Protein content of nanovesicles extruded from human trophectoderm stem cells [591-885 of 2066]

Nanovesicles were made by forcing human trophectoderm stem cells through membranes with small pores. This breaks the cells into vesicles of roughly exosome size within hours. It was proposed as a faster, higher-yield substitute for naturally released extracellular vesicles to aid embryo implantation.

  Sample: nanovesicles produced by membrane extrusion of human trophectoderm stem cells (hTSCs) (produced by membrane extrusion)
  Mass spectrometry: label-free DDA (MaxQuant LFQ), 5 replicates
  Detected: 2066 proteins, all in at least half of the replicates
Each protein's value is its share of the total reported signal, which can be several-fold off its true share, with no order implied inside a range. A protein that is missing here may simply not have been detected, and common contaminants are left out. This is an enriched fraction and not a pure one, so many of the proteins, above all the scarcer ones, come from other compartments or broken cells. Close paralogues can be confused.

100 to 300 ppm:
gene name	protein name
AARS1	Alanine--tRNA ligase, cytoplasmic
ABCD3	ATP-binding cassette sub-family D member 3
ABCF1	ATP-binding cassette sub-family F member 1
ACAA1	3-ketoacyl-CoA thiolase, peroxisomal
ACACA	Acetyl-CoA carboxylase 1
ACADM	Medium-chain specific acyl-CoA dehydrogenase, mitochondrial
ACOT1/ACOT2	Acyl-coenzyme A thioesterase 1
ACTR3	Actin-related protein 3
ADAR	Double-stranded RNA-specific adenosine deaminase
ADH5	Alcohol dehydrogenase class-3
AGK	Acylglycerol kinase, mitochondrial
AIMP1	Aminoacyl tRNA synthase complex-interacting multifunctional protein 1
AIMP2	Aminoacyl tRNA synthase complex-interacting multifunctional protein 2
AK3	GTP:AMP phosphotransferase AK3, mitochondrial
AK4	Adenylate kinase 4, mitochondrial
ALYREF	THO complex subunit 4
ANKFY1	Rabankyrin-5
AP1M1	AP-1 complex subunit mu-1
AP2A2	AP-2 complex subunit alpha-2
AP3B1	AP-3 complex subunit beta-1
AP3D1	AP-3 complex subunit delta-1
ARPC1A	Uncharacterized protein
ARPC4	Actin-related protein 2/3 complex subunit 4
ASCC3	Activating signal cointegrator 1 complex subunit 3
ATIC	Bifunctional purine biosynthesis protein ATIC
ATP13A1	Endoplasmic reticulum transmembrane helix translocase
ATP1B3	Sodium/potassium-transporting ATPase subunit beta-3
ATP5MF-PTCD1	ATP5MF-PTCD1 readthrough
ATP5PF	ATP synthase peripheral stalk subunit F6, mitochondrial
ATP6V1B2	V-type proton ATPase subunit B, brain isoform
BCL2L13	Bcl-2-like protein 13
CACNA2D1	Voltage-dependent calcium channel subunit alpha-2/delta-1
CAMK2D	Calcium/calmodulin-dependent protein kinase type II subunit delta
CAMK2G	Calcium/calmodulin-dependent protein kinase type II subunit gamma
CAPN2	Calpain-2 catalytic subunit
CAPRIN1	Caprin-1
CBR1	Carbonyl reductase [NADPH] 1
CCT2	T-complex protein 1 subunit beta
CCT3	T-complex protein 1 subunit gamma
CCT6A	T-complex protein 1 subunit zeta
CD47	Leukocyte surface antigen CD47
CDC42BPB	Serine/threonine-protein kinase MRCK beta
CDK1	Cyclin-dependent kinase 1
CEMIP	Cell migration-inducing and hyaluronan-binding protein
CERS2	Ceramide synthase 2
CHCHD3	MICOS complex subunit MIC19
CISD1	CDGSH iron-sulfur domain-containing protein 1
CKAP5	Cytoskeleton-associated protein 5
CLIC4	Chloride intracellular channel protein 4
CLPP	ATP-dependent Clp protease proteolytic subunit, mitochondrial
CLPTM1	Putative lipid scramblase CLPTM1
CLPX	ATP-dependent clpX-like chaperone, mitochondrial
CLTA	Clathrin light chain A
CNTNAP1	Contactin-associated protein 1
COL1A1	Collagen alpha-1(I) chain
COL1A2	Collagen alpha-2(I) chain
COL6A1	Collagen alpha-1(VI) chain
COL6A2	Collagen alpha-2(VI) chain
COLGALT1	Procollagen galactosyltransferase 1
CORO1B	Coronin-1B
CPT2	Carnitine O-palmitoyltransferase 2, mitochondrial
CSNK2A1/CSNK2A3	Casein kinase II subunit alpha
CTNNA1	Catenin alpha-1
CTNNB1	Catenin beta-1
CTNND1	Catenin delta-1
CTPS1	CTP synthase 1
CTSB	Cathepsin B
CTSD	Cathepsin D
CUL2	Cullin-2
CYFIP1	Cytoplasmic FMR1-interacting protein 1
CYP51A1	Lanosterol 14-alpha demethylase
DCTN4	Dynactin subunit 4
DHX15	ATP-dependent RNA helicase DHX15
DLD	Dihydrolipoyl dehydrogenase, mitochondrial
DNAJA1	DnaJ homolog subfamily A member 1
DNAJB11	DnaJ homolog subfamily B member 11
DNAJC11	DnaJ homolog subfamily C member 11
DYNC1LI1	Cytoplasmic dynein 1 light intermediate chain 1
ECH1	Delta(3,5)-Delta(2,4)-dienoyl-CoA isomerase, mitochondrial
EEF1B2	Elongation factor 1-beta
EGFR	Epidermal growth factor receptor
EIF2A	Eukaryotic translation initiation factor 2A
EIF2B4	Translation initiation factor eIF2B subunit delta
EIF3D	Eukaryotic translation initiation factor 3 subunit D
EIF3E	Eukaryotic translation initiation factor 3 subunit E
EIF5B	Eukaryotic translation initiation factor 5B
EIF6	Eukaryotic translation initiation factor 6
EMC2	ER membrane protein complex subunit 2
EPB41L2	Band 4.1-like protein 2
EPHX1	Epoxide hydrolase 1
ERAP2	Endoplasmic reticulum aminopeptidase 2
ERMP1	Endoplasmic reticulum metallopeptidase 1
ERP44	Endoplasmic reticulum resident protein 44
EZR	Ezrin
F3	Tissue factor
FADS2	Acyl-CoA 6-desaturase
FAM120A	Constitutive coactivator of PPAR-gamma-like protein 1
FAM162A	Protein FAM162A
FARSA	Phenylalanine--tRNA ligase alpha subunit
FDXR	NADPH:adrenodoxin oxidoreductase, mitochondrial
FECH	Ferrochelatase, mitochondrial
FKBP11	Peptidyl-prolyl cis-trans isomerase FKBP11
FLII	Protein flightless-1 homolog
FYCO1	FYVE and coiled-coil domain-containing protein 1
G3BP1	Ras GTPase-activating protein-binding protein 1
GART	Trifunctional purine biosynthetic protein adenosine-3
GFPT2	Glutamine--fructose-6-phosphate aminotransferase [isomerizing] 2
GNB1	Guanine nucleotide-binding protein G(I)/G(S)/G(T) subunit beta-1
GPD2	Glycerol-3-phosphate dehydrogenase, mitochondrial
GPRC5A	Retinoic acid-induced protein 3
GRPEL1	GrpE protein homolog 1, mitochondrial
GSTP1	Glutathione S-transferase P
GYS1	Glycogen [starch] synthase, muscle
H2AZ2/H2AZ1	Histone H2A.V
HDAC2	Histone deacetylase 2
HLA-C	HLA class I histocompatibility antigen, C alpha chain
HNRNPA1/HNRNPA1L2/HNRNPA1L3	Heterogeneous nuclear ribonucleoprotein A1
HNRNPF	Heterogeneous nuclear ribonucleoprotein F
HP1BP3	Heterochromatin protein 1-binding protein 3
HSD17B2	17-beta-hydroxysteroid dehydrogenase type 2
HSPA4	Heat shock 70 kDa protein 4
HUWE1	E3 ubiquitin-protein ligase HUWE1
IDH3A	Isocitrate dehydrogenase [NAD] subunit alpha, mitochondrial
IDH3B	Isocitrate dehydrogenase [NAD] subunit beta, mitochondrial
IFI16	Gamma-interferon-inducible protein 16
IFITM3	Interferon-induced transmembrane protein 3
IGF2BP3	Insulin-like growth factor 2 mRNA-binding protein 3
ITGAV	Integrin alpha-V
ITGB3	Integrin beta-3
KARS1	Lysine--tRNA ligase
L1CAM	Neural cell adhesion molecule L1
LACTB	Serine beta-lactamase-like protein LACTB, mitochondrial
LAMC1	Laminin subunit gamma-1
LAP3	Cytosol aminopeptidase
LBR	Delta(14)-sterol reductase LBR
LDLR	Low-density lipoprotein receptor
LGALS3BP	Galectin-3-binding protein
LNPEP	Leucyl-cystinyl aminopeptidase
LPP	Lipoma-preferred partner
LRRC47	Leucine-rich repeat-containing protein 47
LSS	Lanosterol synthase
MAPK1	Mitogen-activated protein kinase 1
MBOAT7	Membrane-bound acylglycerophosphatidylinositol O-acyltransferase MBOAT7
ME2	NAD-dependent malic enzyme, mitochondrial
MFSD10	Major facilitator superfamily domain-containing protein 10
MGST1	Microsomal glutathione S-transferase 1
MGST3	Glutathione S-transferase 3, mitochondrial
MME	Neprilysin
MMP14	Matrix metalloproteinase-14
MRPL11	Large ribosomal subunit protein uL11m
MRPL37	Large ribosomal subunit protein mL37
MRPS22	Small ribosomal subunit protein mS22
MTHFD1	C-1-tetrahydrofolate synthase, cytoplasmic
MTHFD1L	Monofunctional C1-tetrahydrofolate synthase, mitochondrial
MX1	Interferon-induced GTP-binding protein Mx1
MXRA7	Matrix-remodeling-associated protein 7
MYLK	Myosin light chain kinase, smooth muscle
MYO18A	Unconventional myosin-XVIIIa
MYO1B	Unconventional myosin-Ib
MYO1E	Unconventional myosin-Ie
NAA15	N-alpha-acetyltransferase 15, NatA auxiliary subunit
NAPA	Alpha-soluble NSF attachment protein
NARS1	Asparagine--tRNA ligase, cytoplasmic
NCSTN	Nicastrin
NDUFA10	NADH dehydrogenase [ubiquinone] 1 alpha subcomplex subunit 10, mitochondrial
NDUFA12	NADH dehydrogenase [ubiquinone] 1 alpha subcomplex subunit 12
NDUFB10	NADH dehydrogenase [ubiquinone] 1 beta subcomplex subunit 10
NDUFB3	NADH dehydrogenase [ubiquinone] 1 beta subcomplex subunit 3
NDUFB8	NADH dehydrogenase [ubiquinone] 1 beta subcomplex subunit 8, mitochondrial
NDUFB9	NADH dehydrogenase [ubiquinone] 1 beta subcomplex subunit 9
NDUFS2	NADH dehydrogenase [ubiquinone] iron-sulfur protein 2, mitochondrial
NDUFV1	NADH dehydrogenase [ubiquinone] flavoprotein 1, mitochondrial
NIPSNAP1	Protein NipSnap homolog 1
NOP2	28S rRNA (cytosine(4447)-C(5))-methyltransferase
NPC1	NPC intracellular cholesterol transporter 1
NUCB1	Nucleobindin-1
NUCB2	Nucleobindin-2
OCIAD1	OCIA domain-containing protein 1
OPA1	Dynamin-like GTPase OPA1, mitochondrial
OXCT1	Succinyl-CoA:3-ketoacid coenzyme A transferase 1, mitochondrial
PALM2AKAP2	PALM2-AKAP2 fusion protein
PBXIP1	Pre-B-cell leukemia transcription factor-interacting protein 1
PDCD11	Protein RRP5 homolog
PDCD6IP	Programmed cell death 6-interacting protein
PDGFRA	Platelet-derived growth factor receptor alpha
PDHA1	Pyruvate dehydrogenase E1 component subunit alpha, somatic form, mitochondrial
PEX14	Peroxisomal membrane protein PEX14
PFKM	ATP-dependent 6-phosphofructokinase, muscle type
PGAM5	Serine/threonine-protein phosphatase PGAM5, mitochondrial
PGD	6-phosphogluconate dehydrogenase, decarboxylating
PIGS	GPI-anchor transamidase component PIGS
PITPNB	Phosphatidylinositol transfer protein beta isoform
PLD3	5'-3' exonuclease PLD3
PLOD3	Multifunctional procollagen lysine hydroxylase and glycosyltransferase LH3
PLS3	Plastin-3
PMPCB	Mitochondrial-processing peptidase subunit beta
POLR2B	DNA-directed RNA polymerase II subunit RPB2
PON2	Serum paraoxonase/arylesterase 2
POR	NADPH--cytochrome P450 reductase
PPIF	Peptidyl-prolyl cis-trans isomerase F, mitochondrial
PPP1CA	Serine/threonine-protein phosphatase PP1-alpha catalytic subunit
PSMA2	Proteasome subunit alpha type-2
PSMA7	Proteasome subunit alpha type-7
PSMB3	Proteasome subunit beta type-3
PSMB8	Proteasome subunit beta type-8
PTRH2	Peptidyl-tRNA hydrolase 2, mitochondrial
PXDN	Peroxidasin homolog
PXN	Paxillin
PYGL	Glycogen phosphorylase, liver form
QSOX1	Sulfhydryl oxidase 1
RAB10	Ras-related protein Rab-10
RAB27B	Ras-related protein Rab-27B
RAB32	Ras-related protein Rab-32
RAB34	Ras-related protein Rab-34
RAB3B	Ras-related protein Rab-3B
RAB43	Ras-related protein Rab-43
RAC1	Ras-related C3 botulinum toxin substrate 1
RALY	RNA-binding protein Raly
RAP1B/RAP1BL	Ras-related protein Rap-1b
RBBP7	Histone-binding protein RBBP7
RBMX/RBMXL1	RNA-binding motif protein, X chromosome
RPL35	Large ribosomal subunit protein uL29
S100A10	Protein S100-A10
SAMHD1	Deoxynucleoside triphosphate triphosphohydrolase SAMHD1
SAMM50	Sorting and assembly machinery component 50 homolog
SCAMP1	Secretory carrier-associated membrane protein 1
SCD	Stearoyl-CoA desaturase
SDCBP	Syntenin-1
SDF4	45 kDa calcium-binding protein
SEC13	Protein SEC13 homolog
SEC24A	Protein transport protein Sec24A
SEC24C	Protein transport protein Sec24C
SEL1L	Protein sel-1 homolog 1
SF3B2	Splicing factor 3B subunit 2
SGPL1	Sphingosine-1-phosphate lyase 1
SKIC2	Superkiller complex protein 2
SKIC3	Superkiller complex protein 3
SKIC8	Superkiller complex protein 8
SLC25A13	Electrogenic aspartate/glutamate antiporter SLC25A13, mitochondrial
SLC25A22	Mitochondrial glutamate carrier 1
SLC38A2	Sodium-coupled neutral amino acid symporter 2
SLC4A4	Electrogenic sodium bicarbonate cotransporter 1
SPCS1	Signal peptidase complex subunit 1
SPCS2	Signal peptidase complex subunit 2
SPTLC1	Serine palmitoyltransferase 1
SRPRA	Signal recognition particle receptor subunit alpha
SRSF9	Serine/arginine-rich splicing factor 9
SSR3	Translocon-associated protein subunit gamma
STAU1	Double-stranded RNA-binding protein Staufen homolog 1
STT3B	Dolichyl-diphosphooligosaccharide--protein glycosyltransferase subunit STT3B
STX12	Syntaxin-12
SYNE1	Nesprin-1
TAGLN2	Transgelin-2
TAP2	Antigen peptide transporter 2
TCP1	T-complex protein 1 subunit alpha
TFG	Protein TFG
TGFBI	Transforming growth factor-beta-induced protein ig-h3
TIMM50	Mitochondrial import inner membrane translocase subunit TIM50
TJP1	Tight junction protein 1
TMED4	Transmembrane emp24 domain-containing protein 4
TMED7	Transmembrane emp24 domain-containing protein 7
TMEM214	Transmembrane protein 214
TMEM33	Transmembrane protein 33
TMTC3	Protein O-mannosyl-transferase TMTC3
TMX2	Thioredoxin-related transmembrane protein 2
TNC	Tenascin
TNPO1	Transportin-1
TOP2A	DNA topoisomerase 2-alpha
TOR1AIP1	Torsin-1A-interacting protein 1
TPBG	Trophoblast glycoprotein
TPM3	Tropomyosin alpha-3 chain
TPT1	Translationally-controlled tumor protein
TUBA1A/TUBA3D/TUBA3C/…	Tubulin alpha-1A chain
TUBA1C	Tubulin alpha-1C chain
TUBA4A	Tubulin alpha-4A chain
U2AF1/U2AF1L4	Splicing factor U2AF 35 kDa subunit
UFL1	E3 UFM1-protein ligase 1
UGDH	UDP-glucose 6-dehydrogenase
UGP2	UTP--glucose-1-phosphate uridylyltransferase
UNC45A	Protein unc-45 homolog A
UQCR10	Cytochrome b-c1 complex subunit 9
UQCRB	Cytochrome b-c1 complex subunit 7
USO1	General vesicular transport factor p115
USP5	Ubiquitin carboxyl-terminal hydrolase 5
UTRN	Utrophin
VAMP2	Vesicle-associated membrane protein 2
VAPB	Vesicle-associated membrane protein-associated protein B/C
VPS18	Vacuolar protein sorting-associated protein 18 homolog
VPS35	Vacuolar protein sorting-associated protein 35
WFS1	Wolframin
WLS	Protein wntless homolog
XPO1	Exportin-1
YWHAE	14-3-3 protein epsilon
ZMPSTE24	CAAX prenyl protease 1 homolog
ZYX	Zyxin